Neurite extension and migration factor (NEXMIF) in Homo sapiens

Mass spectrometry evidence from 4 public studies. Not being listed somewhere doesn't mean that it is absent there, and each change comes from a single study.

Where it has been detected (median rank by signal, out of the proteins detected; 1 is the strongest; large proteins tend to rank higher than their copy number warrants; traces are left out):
- sperm [#2000 of 5600 (2 studies, 790 to 3200)]

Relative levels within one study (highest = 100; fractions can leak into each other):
- K562 cells 100, MOLM-16 cells 65, NOMO-1 cells 40

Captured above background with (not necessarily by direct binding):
- human NCI-H69 small cell lung cancer cells | EZH2 ProtA-TurboID vs IgG control, after DMSO | 3.7x (n=3)